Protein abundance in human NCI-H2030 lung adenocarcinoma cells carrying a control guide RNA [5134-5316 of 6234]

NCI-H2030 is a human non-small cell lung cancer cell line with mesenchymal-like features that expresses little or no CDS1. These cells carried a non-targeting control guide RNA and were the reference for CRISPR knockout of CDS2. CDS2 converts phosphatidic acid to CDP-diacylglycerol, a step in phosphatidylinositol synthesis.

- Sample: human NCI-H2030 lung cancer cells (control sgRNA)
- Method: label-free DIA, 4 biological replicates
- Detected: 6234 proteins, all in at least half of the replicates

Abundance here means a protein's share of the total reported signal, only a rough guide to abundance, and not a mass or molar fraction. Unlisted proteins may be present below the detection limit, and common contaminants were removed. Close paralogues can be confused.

Dystrobrevin beta (DTNB) [O60941]: 8.5 ppm; Histone-lysine N-methyltransferase SETDB1 (SETDB1) [Q15047]: 8.5 ppm; Transcription elongation factor A protein-like 9 (TCEAL9) [Q9UHQ7]: 8.5 ppm; Na(+)/H(+) exchange regulatory cofactor NHE-RF2 (NHERF2) [Q15599]: 8.5 ppm; Zinc finger protein 592 (ZNF592) [Q92610]: 8.5 ppm; WD repeat and coiled-coil-containing protein (WDCP) [Q9H6R7]: 8.5 ppm; Transcription factor Sp1 (SP1) [P08047]: 8.5 ppm; All trans-polyprenyl-diphosphate synthase PDSS1 (PDSS1) [Q5T2R2]: 8.4 ppm; Oxysterol-binding protein-related protein 6 (OSBPL6) [Q9BZF3]: 8.4 ppm; 3-phosphoinositide-dependent protein kinase 1 (PDPK1) [O15530]: 8.4 ppm; Cell division control protein 45 homolog (CDC45) [O75419]: 8.4 ppm; Myocardin-related transcription factor B (MRTFB) [Q9ULH7]: 8.4 ppm; Protein O-mannosyl-transferase 2 (POMT2) [Q9UKY4]: 8.4 ppm; Phosphatidylinositol 4,5-bisphosphate 3-kinase catalytic subunit beta isoform (PIK3CB) [P42338]: 8.4 ppm; ATP-binding cassette sub-family D member 1 (ABCD1) [P33897]: 8.4 ppm; Microtubule-associated protein 1B (MAP1B) [P46821]: 8.4 ppm; DNA ligase 4 (LIG4) [P49917]: 8.4 ppm; Triple functional domain protein (TRIO) [O75962]: 8.4 ppm; Solute carrier family 25 member 16 (SLC25A16) [P16260]: 8.4 ppm; Acyl-coenzyme A synthetase ACSM3, mitochondrial (ACSM3) [Q53FZ2]: 8.4 ppm; Syndecan-4 (SDC4) [P31431]: 8.4 ppm; Hepatocyte growth factor receptor (MET) [P08581]: 8.3 ppm; Cyclin-dependent kinases regulatory subunit 2 (CKS2) [P33552]: 8.3 ppm; Coiled-coil domain-containing protein 175 (CCDC175) [P0C221]: 8.3 ppm; Bis(5'-adenosyl)-triphosphatase ENPP4 (ENPP4) [Q9Y6X5]: 8.3 ppm; Zinc finger CCHC domain-containing protein 3 (ZCCHC3) [Q9NUD5]: 8.3 ppm; Peroxisomal ATPase PEX6 (PEX6) [Q13608]: 8.3 ppm.
Holliday junction recognition protein (HJURP) [Q8NCD3]: 8.3 ppm; Caspase-9 (CASP9) [P55211]: 8.3 ppm; BLOC-1-related complex subunit 7 (BORCS7) [Q96B45]: 8.2 ppm; F-box only protein 28 (FBXO28) [Q9NVF7]: 8.2 ppm; F-box/WD repeat-containing protein 11 (FBXW11) [Q9UKB1]: 8.2 ppm; Microtubule cross-linking factor 2 (MTCL2) [O94964]: 8.2 ppm; CCR4-NOT transcription complex subunit 4 (CNOT4) [O95628]: 8.2 ppm; E3 ubiquitin-protein ligase RNF123 (RNF123) [Q5XPI4]: 8.2 ppm; T-box transcription factor TBX18 (TBX18) [O95935]: 8.2 ppm; Tubulin--tyrosine ligase (TTL) [Q8NG68]: 8.2 ppm; KAT8 regulatory NSL complex subunit 1-like protein (KANSL1L) [A0AUZ9]: 8.2 ppm; Mitochondrial coenzyme A diphosphatase NUDT8 (NUDT8) [Q8WV74]: 8.2 ppm; Centromere protein I (CENPI) [Q92674]: 8.2 ppm; tRNA wybutosine-synthesizing protein 3 homolog (TYW3) [Q6IPR3]: 8.2 ppm; COMM domain-containing protein 5 (COMMD5) [Q9GZQ3]: 8.1 ppm; GSK3B-interacting protein (GSKIP) [Q9P0R6]: 8.1 ppm; Vitamin K-dependent gamma-carboxylase (GGCX) [P38435]: 8.1 ppm; Tetratricopeptide repeat protein 33 (TTC33) [Q6PID6]: 8.1 ppm; Geminin (GMNN) [O75496]: 8.1 ppm; Nonsense-mediated mRNA decay factor SMG5 (SMG5) [Q9UPR3]: 8.1 ppm; AP-1 complex subunit sigma-2 (AP1S2) [P56377]: 8.1 ppm; NAD-dependent protein deacetylase sirtuin-2 (SIRT2) [Q8IXJ6]: 8.1 ppm; ETS-related transcription factor Elf-1 (ELF1) [P32519]: 8.1 ppm; Ribosomal protein S6 kinase alpha-5 (RPS6KA5) [O75582]: 8.1 ppm; Transcription factor E2F4 (E2F4) [Q16254]: 8.1 ppm; Magnesium transporter NIPA1 (NIPA1) [Q7RTP0]: 8.1 ppm; Calmodulin-regulated spectrin-associated protein 1 (CAMSAP1) [Q5T5Y3]: 8.1 ppm.
Disheveled-associated activator of morphogenesis 1 (DAAM1) [Q9Y4D1]: 8.1 ppm; Homologous-pairing protein 2 homolog (PSMC3IP) [Q9P2W1]: 8 ppm; Coiled-coil domain-containing protein 71L (CCDC71L) [Q8N9Z2]: 8 ppm; Actin-related protein 3B (ACTR3B) [Q9P1U1]: 8 ppm; Protein phosphatase EYA3 (EYA3) [Q99504]: 8 ppm; Pre-B-cell leukemia transcription factor 2 (PBX2) [P40425]: 8 ppm; Mediator of RNA polymerase II transcription subunit 8 (MED8) [Q96G25]: 8 ppm; Regulator of MON1-CCZ1 complex (RMC1) [Q96DM3]: 8 ppm; Cilia- and flagella-associated protein 410 (CFAP410) [O43822]: 8 ppm; Serine/threonine-protein kinase 17A (STK17A) [Q9UEE5]: 8 ppm; Riboflavin kinase (RFK) [Q969G6]: 7.9 ppm; Solute carrier family 25 member 44 (SLC25A44) [Q96H78]: 7.9 ppm; Muskelin (MKLN1) [Q9UL63]: 7.9 ppm; Serine/threonine-protein kinase VRK3 (VRK3) [Q8IV63]: 7.9 ppm; CUE domain-containing protein 2 (CUEDC2) [Q9H467]: 7.9 ppm; Histamine H1 receptor (HRH1) [P35367]: 7.9 ppm; Mitochondrial nucleoid-associated protein 1 (MTNAP1) [Q9BSJ5]: 7.9 ppm; RILP-like protein 2 (RILPL2) [Q969X0]: 7.9 ppm; Protein SCAF11 (SCAF11) [Q99590]: 7.9 ppm; FAST kinase domain-containing protein 5, mitochondrial (FASTKD5) [Q7L8L6]: 7.9 ppm; Cyclin-dependent kinase 16 (CDK16) [Q00536]: 7.9 ppm; TLC domain-containing protein 1 (TLCD1) [Q96CP7]: 7.9 ppm; Polyhomeotic-like protein 1 (PHC1) [P78364]: 7.9 ppm; NAD(+) hydrolase SARM1 (SARM1) [Q6SZW1]: 7.8 ppm; Immunoglobulin superfamily member 8 (IGSF8) [Q969P0]: 7.8 ppm; Phospholipid-transporting ATPase IG (ATP11C) [Q8NB49]: 7.8 ppm; 18S rRNA aminocarboxypropyltransferase (TSR3) [Q9UJK0]: 7.8 ppm.
Ankyrin repeat domain-containing protein 27 (ANKRD27) [Q96NW4]: 7.8 ppm; Zinc finger CCHC domain-containing protein 9 (ZCCHC9) [Q8N567]: 7.8 ppm; Calpain-7 (CAPN7) [Q9Y6W3]: 7.8 ppm; YEATS domain-containing protein 4 (YEATS4) [O95619]: 7.8 ppm; UPF0729 protein C18orf32 (C18orf32) [Q8TCD1]: 7.8 ppm; Tuftelin (TUFT1) [Q9NNX1]: 7.8 ppm; Ribosomal oxygenase 2 (RIOX2) [Q8IUF8]: 7.8 ppm; BRCA1-A complex subunit RAP80 (UIMC1) [Q96RL1]: 7.8 ppm; Intraflagellar transport protein 140 homolog (IFT140) [Q96RY7]: 7.8 ppm; Ubiquitin-ribosomal protein eL40 fusion protein (UBA52) [P62987]: 7.8 ppm; Sestrin-2 (SESN2) [P58004]: 7.8 ppm; General transcription factor IIH subunit 1 (GTF2H1) [P32780]: 7.8 ppm; Phospholipid-transporting ATPase IF (ATP11B) [Q9Y2G3]: 7.7 ppm; Pentatricopeptide repeat-containing protein 1, mitochondrial (PTCD1) [O75127]: 7.7 ppm; Protein DENND6A (DENND6A) [Q8IWF6]: 7.7 ppm; Uncharacterized protein KIAA1671 (KIAA1671) [Q9BY89]: 7.7 ppm; NEDD4-like E3 ubiquitin-protein ligase WWP2 (WWP2) [O00308]: 7.7 ppm; Protein SPT2 homolog (SPTY2D1) [Q68D10]: 7.7 ppm; AT-rich interactive domain-containing protein 4A (ARID4A) [P29374]: 7.7 ppm; Desumoylating isopeptidase 1 (DESI1) [Q6ICB0]: 7.7 ppm; Bromodomain adjacent to zinc finger domain protein 1A (BAZ1A) [Q9NRL2]: 7.7 ppm; Leucine-rich repeat and calponin homology domain-containing protein 4 (LRCH4) [O75427]: 7.7 ppm; Protein phosphatase EYA4 (EYA4) [O95677]: 7.7 ppm; Intraflagellar transport protein 20 homolog (IFT20) [Q8IY31]: 7.7 ppm; Tetratricopeptide repeat protein 19, mitochondrial (TTC19) [Q6DKK2]: 7.7 ppm; Protein PRRC2B (PRRC2B) [Q5JSZ5]: 7.7 ppm; UAP56-interacting factor (FYTTD1) [Q96QD9]: 7.7 ppm.
Serine/threonine-protein kinase tousled-like 2 (TLK2) [Q86UE8]: 7.7 ppm; Coiled-coil domain-containing protein 102A (CCDC102A) [Q96A19]: 7.6 ppm; Ubinuclein-2 (UBN2) [Q6ZU65]: 7.6 ppm; Solute carrier family 26 member 6 (SLC26A6) [Q9BXS9]: 7.6 ppm; Anaphase-promoting complex subunit 16 (ANAPC16) [Q96DE5]: 7.6 ppm; Phosphatidylinositol 3-kinase regulatory subunit beta (PIK3R2) [O00459]: 7.6 ppm; AKT-interacting protein (AKTIP) [Q9H8T0]: 7.6 ppm; WW domain-containing transcription regulator protein 1 (WWTR1) [Q9GZV5]: 7.6 ppm; Baculoviral IAP repeat-containing protein 2 (BIRC2) [Q13490]: 7.6 ppm; SH3 domain-containing protein 19 (SH3D19) [Q5HYK7]: 7.6 ppm; Transcription factor 12 (TCF12) [Q99081]: 7.6 ppm; Lysine-specific demethylase RSBN1L (RSBN1L) [Q6PCB5]: 7.6 ppm; Ral guanine nucleotide dissociation stimulator-like 2 (RGL2) [O15211]: 7.6 ppm; Ankyrin repeat and SOCS box protein 1 (ASB1) [Q9Y576]: 7.6 ppm; Phosphatidylinositol 4-kinase type 2-beta (PI4K2B) [Q8TCG2]: 7.6 ppm; Cytoplasmic tRNA 2-thiolation protein 1 (CTU1) [Q7Z7A3]: 7.6 ppm; Mitogen-activated protein kinase kinase kinase 2 (MAP3K2) [Q9Y2U5]: 7.6 ppm; Probable E3 ubiquitin-protein ligase HERC1 (HERC1) [Q15751]: 7.5 ppm; Poly(ADP-ribose) glycohydrolase (PARG) [Q86W56]: 7.5 ppm; PX domain-containing protein kinase-like protein (PXK) [Q7Z7A4]: 7.5 ppm; Centriole and centriolar satellite protein OFD1 (OFD1) [O75665]: 7.5 ppm; Metallo-beta-lactamase domain-containing protein 1 (MBLAC1) [A4D2B0]: 7.5 ppm; Centrosomal protein of 85 kDa (CEP85) [Q6P2H3]: 7.5 ppm; Histone-lysine N-methyltransferase 2A (KMT2A) [Q03164]: 7.5 ppm; Ferredoxin-2, mitochondrial (FDX2) [Q6P4F2]: 7.5 ppm; Tudor domain-containing protein 3 (TDRD3) [Q9H7E2]: 7.5 ppm; Protein PET100 homolog, mitochondrial (PET100) [P0DJ07]: 7.5 ppm.
Tissue alpha-L-fucosidase (FUCA1) [P04066]: 7.5 ppm; Calcium-binding and coiled-coil domain-containing protein 2 (CALCOCO2) [Q13137]: 7.5 ppm; Serine/threonine-protein phosphatase 2A 65 kDa regulatory subunit A beta isoform (PPP2R1B) [P30154]: 7.5 ppm; Dolichyl-diphosphooligosaccharide--protein glycosyltransferase subunit TUSC3 (TUSC3) [Q13454]: 7.5 ppm; Protein NEDD1 (NEDD1) [Q8NHV4]: 7.5 ppm; WD repeat domain-containing protein 83 (WDR83) [Q9BRX9]: 7.4 ppm; PAX-interacting protein 1 (PAXIP1) [Q6ZW49]: 7.4 ppm; 3',5'-cyclic-AMP phosphodiesterase 4D (PDE4D) [Q08499]: 7.4 ppm; DmX-like protein 1 (DMXL1) [Q9Y485]: 7.4 ppm; GEM-interacting protein (GMIP) [Q9P107]: 7.4 ppm; Protein O-linked-mannose beta-1,2-N-acetylglucosaminyltransferase 1 (POMGNT1) [Q8WZA1]: 7.4 ppm; Neuronal-specific septin-3 (SEPTIN3) [Q9UH03]: 7.4 ppm; Serine/threonine-protein kinase TAO2 (TAOK2) [Q9UL54]: 7.4 ppm; Retrotransposon Gag-like protein 8C (RTL8C/RTL8A) [A6ZKI3]: 7.3 ppm; Cyclin-dependent kinase inhibitor 1B (CDKN1B) [P46527]: 7.3 ppm; Serine/threonine-protein kinase D3 (PRKD3/PRKD1) [O94806]: 7.3 ppm; Small integral membrane protein 7 (SMIM7) [Q9BQ49]: 7.3 ppm; Aryl hydrocarbon receptor nuclear translocator (ARNT) [P27540]: 7.3 ppm; DNA repair and recombination protein RAD54B (RAD54B) [Q9Y620]: 7.3 ppm; Zinc finger C2HC domain-containing protein 1A (ZC2HC1A) [Q96GY0]: 7.3 ppm; Exportin-6 (XPO6) [Q96QU8]: 7.3 ppm; Autophagy-related protein 101 (ATG101) [Q9BSB4]: 7.3 ppm; ASNSD1 upstream open reading frame protein (ASDURF) [L0R819]: 7.3 ppm; Mitotic checkpoint serine/threonine-protein kinase BUB1 beta (BUB1B) [O60566]: 7.3 ppm; Oxidoreductase NAD-binding domain-containing protein 1 (OXNAD1) [Q96HP4]: 7.3 ppm; Histone RNA hairpin-binding protein (SLBP) [Q14493]: 7.3 ppm; CCN family member 2 (CCN2) [P29279]: 7.3 ppm.
S-adenosyl-L-methionine-dependent tRNA 4-demethylwyosine synthase TYW1B (TYW1B/TYW1) [Q6NUM6]: 7.3 ppm; Protein diaphanous homolog 3 (DIAPH3) [Q9NSV4]: 7.2 ppm; cAMP-dependent protein kinase type I-beta regulatory subunit (PRKAR1B) [P31321]: 7.2 ppm; Selenoprotein M (SELENOM) [Q8WWX9]: 7.2 ppm; ER degradation-enhancing alpha-mannosidase-like protein 3 (EDEM3) [Q9BZQ6]: 7.2 ppm; Dysbindin (DTNBP1) [Q96EV8]: 7.2 ppm; Nuclear factor of activated T-cells, cytoplasmic 4 (NFATC4) [Q14934]: 7.2 ppm; Dihydroxyacetone phosphate acyltransferase (GNPAT) [O15228]: 7.2 ppm; Transmembrane protein 161B (TMEM161B) [Q8NDZ6]: 7.2 ppm; Mitochondrial assembly of ribosomal large subunit protein 1 (MALSU1) [Q96EH3]: 7.2 ppm; Transmembrane and coiled-coil domain-containing protein 4 (TMCO4) [Q5TGY1]: 7.2 ppm; Gamma-tubulin complex component 5 (TUBGCP5) [Q96RT8]: 7.2 ppm; Ribonuclease T2 (RNASET2) [O00584]: 7.2 ppm; Serine/threonine-protein kinase 38-like (STK38L) [Q9Y2H1]: 7.2 ppm; Poly(rC)-binding protein 4 (PCBP4) [P57723]: 7.2 ppm; Ras-related protein Rap-2b (RAP2B) [P61225]: 7.2 ppm; Protein FAM221A (FAM221A) [A4D161]: 7.2 ppm; Lipoyl synthase, mitochondrial (LIAS) [O43766]: 7.2 ppm; ATP-binding cassette sub-family B member 10, mitochondrial (ABCB10) [Q9NRK6]: 7.2 ppm; High mobility group protein 20A (HMG20A) [Q9NP66]: 7.2 ppm; Coiled-coil domain-containing protein 152 (CCDC152) [Q4G0S7]: 7.2 ppm.